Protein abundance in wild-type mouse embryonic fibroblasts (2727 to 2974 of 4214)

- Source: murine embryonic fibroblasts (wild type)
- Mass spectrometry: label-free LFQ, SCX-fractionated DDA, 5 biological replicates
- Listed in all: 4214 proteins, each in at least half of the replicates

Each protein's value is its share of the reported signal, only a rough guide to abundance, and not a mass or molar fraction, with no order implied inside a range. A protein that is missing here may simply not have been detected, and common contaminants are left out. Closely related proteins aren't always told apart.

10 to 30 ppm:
gene	protein_name
Abcc1	Multidrug resistance-associated protein 1
Acaca	Acetyl-CoA carboxylase 1
Acsl5	Long-chain-fatty-acid--CoA ligase 5
Acyp2	Acylphosphatase-2
Add1	Alpha-adducin
Adgre5	Adhesion G protein-coupled receptor E5
Akap1	A-kinase anchor protein 1, mitochondrial
Alad	Delta-aminolevulinic acid dehydratase
Aldh6a1	Methylmalonate-semialdehyde/malonate-semialdehyde dehydrogenase [acylating], mitochondrial
Anapc1	Anaphase-promoting complex subunit 1
Anapc4	Anaphase-promoting complex subunit 4
Ap1s2	AP-1 complex subunit sigma-2
Apaf1	Apoptotic protease-activating factor 1
Apbb1ip	Amyloid beta A4 precursor protein-binding family B member 1-interacting protein
Arhgap18	Rho GTPase-activating protein 18
Arhgap35	Rho GTPase-activating protein 35
Arhgef17	Rho guanine nucleotide exchange factor 17
Atrx	Transcriptional regulator ATRX
Bag5	BAG family molecular chaperone regulator 5
Bak1	Bcl-2 homologous antagonist/killer
Bcar1	Breast cancer anti-estrogen resistance protein 1
Bccip	BRCA2 and CDKN1A-interacting protein
Bcr	Breakpoint cluster region protein
Birc6	Dual E2 ubiquitin-conjugating enzyme/E3 ubiquitin-protein ligase BIRC6
Bloc1s1	Biogenesis of lysosome-related organelles complex 1 subunit 1
Bms1	BMS1 homolog, ribosome assembly protein (Yeast)
Bola3	BolA-like protein 3
Cand2	Cullin-associated NEDD8-dissociated protein 2
Capn6	Calpain-6
Ccdc102a	Coiled-coil domain-containing protein 102A
Cdc123	Translation initiation factor eIF2 assembly protein
Cdc23	Cell division cycle protein 23 homolog
Cdk5rap3	CDK5 regulatory subunit-associated protein 3
Cdk9	Cyclin-dependent kinase 9
Cirbp	Cold-inducible RNA-binding protein
Clasp2	CLIP-associating protein 2
Cluh	Clustered mitochondria protein homolog
Clybl	Citramalyl-CoA lyase, mitochondrial
Coa7	Cytochrome c oxidase assembly factor 7
Cog1	Conserved oligomeric Golgi complex subunit 1
Cog3	Conserved oligomeric Golgi complex subunit 3
Cog5	Conserved oligomeric Golgi complex subunit 5
Commd10	COMM domain-containing protein 10
Commd8	COMM domain-containing protein 8
Csad	Cysteine sulfinic acid decarboxylase
Cspg4	Chondroitin sulfate proteoglycan 4
Cybc1	Cytochrome b-245 chaperone 1
Dcaf13	DDB1- and CUL4-associated factor 13
Dhx30	ATP-dependent RNA helicase DHX30
Diaph2	Protein diaphanous homolog 2
Dnajc2	DnaJ homolog subfamily C member 2
Dock5	Dedicator of cytokinesis protein 5
Dyrk1a	Dual specificity tyrosine-phosphorylation-regulated kinase 1A
Ebp	3-beta-hydroxysteroid-Delta(8),Delta(7)-isomerase
Edc3	Enhancer of mRNA-decapping protein 3
Edem3	ER degradation-enhancing alpha-mannosidase-like protein 3
Edil3	EGF-like repeat and discoidin I-like domain-containing protein 3
Efl1	Elongation factor-like GTPase 1
Elac2	Zinc phosphodiesterase ELAC protein 2
Elmo1	Engulfment and cell motility protein 1
Emc2	ER membrane protein complex subunit 2
Emc4	ER membrane protein complex subunit 4
Eml4	Echinoderm microtubule-associated protein-like 4
Ephb3	Ephrin type-B receptor 3
Eps8	Epidermal growth factor receptor kinase substrate 8
Exoc3	Exocyst complex component 3
Exoc7	Exocyst complex component 7
Exoc8	Exocyst complex component 8
Exosc4	Exosome complex component RRP41
Fads2	Acyl-CoA 6-desaturase
Fam168a	Protein FAM168A
Fat4	Protocadherin Fat 4
Fer	Tyrosine-protein kinase Fer
Fhip2a	FHF complex subunit HOOK interacting protein 2A
Fndc3a	Fibronectin type-III domain-containing protein 3A
Frg1	Protein FRG1
Ftsj3	pre-rRNA 2'-O-ribose RNA methyltransferase FTSJ3
Gak	Cyclin-G-associated kinase
Gas2	Growth arrest-specific protein 2
Gatd1	Glutamine amidotransferase-like class 1 domain-containing protein 1
Gbp2	Guanylate-binding protein 2
Gemin5	Gem-associated protein 5
Glmp	Glycosylated lysosomal membrane protein
Gsk3a	Glycogen synthase kinase-3 alpha
Gstt3	Glutathione S-transferase theta-3
Hccs	Holocytochrome c-type synthase
Heatr1	HEAT repeat-containing protein 1
Heatr5a	HEAT repeat-containing protein 5A
Hebp1	Heme-binding protein 1
Hectd3	E3 ubiquitin-protein ligase HECTD3
Hikeshi	Protein Hikeshi
Hmbs	Porphobilinogen deaminase
Homer3	Homer protein homolog 3
Hps5	BLOC-2 complex member HPS5
Hsd17b8	(3R)-3-hydroxyacyl-CoA dehydrogenase
Ik	Protein Red
Ilkap	Integrin-linked kinase-associated serine/threonine phosphatase 2C
Irgq	Immunity-related GTPase family Q protein
Itpr3	Inositol 1,4,5-trisphosphate-gated calcium channel ITPR3
Itsn2	Intersectin-2
Kif13b	Kinesin-like protein
Lbh	Protein LBH
Llgl1	Lethal(2) giant larvae protein homolog 1
Lpgat1	Acyl-CoA:lysophosphatidylglycerol acyltransferase 1
Lrrc40	Leucine-rich repeat-containing protein 40
Luc7l	Putative RNA-binding protein Luc7-like 1
Lyar	Cell growth-regulating nucleolar protein
Mak16	Protein MAK16 homolog
Map1a	Microtubule-associated protein 1A
Mapre2	Microtubule-associated protein RP/EB family member 2
Mark3	MAP/microtubule affinity-regulating kinase 3
Mavs	Mitochondrial antiviral-signaling protein
Mff	Mitochondrial fission factor
Micu2	Calcium uptake protein 2, mitochondrial
Mogs	Mannosyl-oligosaccharide glucosidase
Mpdu1	Mannose-P-dolichol utilization defect 1 protein
Mphosph10	U3 small nucleolar ribonucleoprotein protein MPP10
Mrpl28	Large ribosomal subunit protein bL28m
Mrpl37	Large ribosomal subunit protein mL37
Mrpl39	Large ribosomal subunit protein mL39
Mrpl4	Large ribosomal subunit protein uL4m
Mrpl49	Large ribosomal subunit protein mL49
Mrps15	Small ribosomal subunit protein uS15m
Mrps9	Small ribosomal subunit protein uS9m
Msto1	Protein misato homolog 1
Mtfr1l	Mitochondrial fission regulator 1-like
Nat10	RNA cytidine acetyltransferase
Ndrg3	Protein NDRG3
Nectin2	Nectin-2
Nemf	Ribosome quality control complex subunit NEMF
Nfix	Nuclear factor 1 X-type
Ngly1	Peptide-N(4)-(N-acetyl-beta-glucosaminyl)asparagine amidase
Nhp2	H/ACA ribonucleoprotein complex subunit 2
Nmd3	60S ribosomal export protein NMD3
Nob1	RNA-binding protein NOB1
Nsa2	Ribosome biogenesis protein NSA2 homolog
Nt5c3b	7-methylguanosine phosphate-specific 5'-nucleotidase
Nub1	NEDD8 ultimate buster 1
Nup107	Nuclear pore complex protein Nup107
Nup43	Nucleoporin Nup43
Nxf1	Nuclear RNA export factor 1
Osbpl5	Oxysterol-binding protein-related protein 5
Osmr	Oncostatin-M-specific receptor subunit beta
P10404	MLV-related proviral Env polyprotein
Pam16	Mitochondrial import inner membrane translocase subunit TIM16
Pcdhgc3	Protocadherin gamma-C3
Pdcd11	Protein RRP5 homolog
Pde6d	Retinal rod rhodopsin-sensitive cGMP 3',5'-cyclic phosphodiesterase subunit delta
Pdpk1	3-phosphoinositide-dependent protein kinase 1
Pelo	Protein pelota homolog
Pgam5	Serine/threonine-protein phosphatase PGAM5, mitochondrial
Pi4k2a	Phosphatidylinositol 4-kinase type 2-alpha
Pid1	PTB-containing, cubilin and LRP1-interacting protein
Plcl1	Inactive phospholipase C-like protein 1
Pld4	5'-3' exonuclease PLD4
Plpp1	Phospholipid phosphatase 1
Polr2a	DNA-directed RNA polymerase II subunit RPB1
Polr2e	DNA-directed RNA polymerases I, II, and III subunit RPABC1
Ppm1f	Protein phosphatase 1F
Ppp1r13l	RelA-associated inhibitor
Ppp4r1	Serine/threonine-protein phosphatase 4 regulatory subunit 1
Ppp6r1	Serine/threonine-protein phosphatase 6 regulatory subunit 1
Prepl	Prolyl endopeptidase-like
Prkab1	5'-AMP-activated protein kinase subunit beta-1
Prkar2b	cAMP-dependent protein kinase type II-beta regulatory subunit
Prmt3	Protein arginine N-methyltransferase 3
Ptgs1	Prostaglandin G/H synthase 1
Ptpn12	Tyrosine-protein phosphatase non-receptor type 12
Ptpn9	Tyrosine-protein phosphatase non-receptor type 9
Pum3	Pumilio homolog 3
Pwp1	Periodic tryptophan protein 1 homolog
Pxdn	Peroxidasin homolog
Pycard	Apoptosis-associated speck-like protein containing a CARD
Q6PIU9	Uncharacterized protein FLJ45252 homolog
Rab11fip5	Rab11 family-interacting protein 5
Rab8b	Ras-related protein Rab-8B
Rabep1	Rab GTPase-binding effector protein 1
Rbbp6	E3 ubiquitin-protein ligase RBBP6
Rbm26	RNA-binding protein 26
Rbpms2	RNA-binding protein with multiple splicing 2
Rela	Transcription factor p65
Riok1	Serine/threonine-protein kinase RIO1
Rnd3	Rho-related GTP-binding protein RhoE
Rnf2	E3 ubiquitin-protein ligase RING2
Rp2	Protein XRP2
Rpa1	Replication protein A 70 kDa DNA-binding subunit
Rpa2	Replication protein A 32 kDa subunit
Rufy1	RUN and FYVE domain-containing protein 1
Scyl2	SCY1-like protein 2
Serpine2	Glia-derived nexin
Sf3b5	Splicing factor 3B subunit 5
Sh3bp1	SH3 domain-binding protein 1
Shc1	SHC-transforming protein 1
Shoc2	Leucine-rich repeat protein SHOC-2
Sik3	Serine/threonine-protein kinase SIK3
Sirpa	Tyrosine-protein phosphatase non-receptor type substrate 1
Slc25a22	Mitochondrial glutamate carrier 1
Slc35b2	Adenosine 3'-phospho 5'-phosphosulfate transporter 1
Slc7a1	High affinity cationic amino acid transporter 1
Smarcc1	SWI/SNF complex subunit SMARCC1
Smarcd2	SWI/SNF-related matrix-associated actin-dependent regulator of chromatin subfamily D member 2
Smc4	Structural maintenance of chromosomes protein 4
Sntb2	Beta-2-syntrophin
Snx8	Sorting nexin-8
Spryd4	SPRY domain-containing protein 4
Srgap2	SLIT-ROBO Rho GTPase-activating protein 2
Stat2	Signal transducer and activator of transcription 2
Stk25	Serine/threonine-protein kinase 25
Stk38	Serine/threonine-protein kinase 38
Stx4	Syntaxin-4
Stx5	Syntaxin-5
Stxbp2	Syntaxin-binding protein 2
Tacc2	Transforming acidic coiled-coil-containing protein 2
Taok1	Serine/threonine-protein kinase TAO1
Tbc1d1	TBC1 domain family member 1
Tbc1d17	TBC1 domain family member 17
Tex10	Testis-expressed protein 10
Tfrc	Transferrin receptor protein 1
Thoc7	THO complex subunit 7 homolog
Tmem115	Transmembrane protein 115
Tmem33	Transmembrane protein 33
Tmx4	Thioredoxin-related transmembrane protein 4
Tprg1l	Tumor protein p63-regulated gene 1-like protein
Trim16	Tripartite motif-containing protein 16
Trim3	Tripartite motif-containing protein 3
Trio	Triple functional domain protein
Trmt1l	tRNA (guanine(27)-N(2))-dimethyltransferase
Tsg101	Tumor susceptibility gene 101 protein
Txndc9	Thioredoxin domain-containing protein 9
Ube2f	NEDD8-conjugating enzyme UBE2F
Ubtf	Nucleolar transcription factor 1
Ubxn6	UBX domain-containing protein 6
Usp39	Ubiquitin carboxyl-terminal hydrolase 39
Utp11	Probable U3 small nucleolar RNA-associated protein 11
Utp14a	U3 small nucleolar RNA-associated protein 14 homolog A
Vps16	Vacuolar protein sorting-associated protein 16 homolog
Vps53	Vacuolar protein sorting-associated protein 53 homolog
Washc5	WASH complex subunit 5
Wbp11	WW domain-binding protein 11
Wdr11	WD repeat-containing protein 11
Wdr26	WD repeat-containing protein 26
Wdr5	WD repeat-containing protein 5
Wdr6	tRNA (34-2'-O)-methyltransferase regulator WDR6
Wdr82	WD repeat-containing protein 82
Yes1	Tyrosine-protein kinase Yes
Zc3h18	Zinc finger CCCH domain-containing protein 18
Znf622	Cytoplasmic 60S subunit biogenesis factor ZNF622
Zng1	Zinc-regulated GTPase metalloprotein activator 1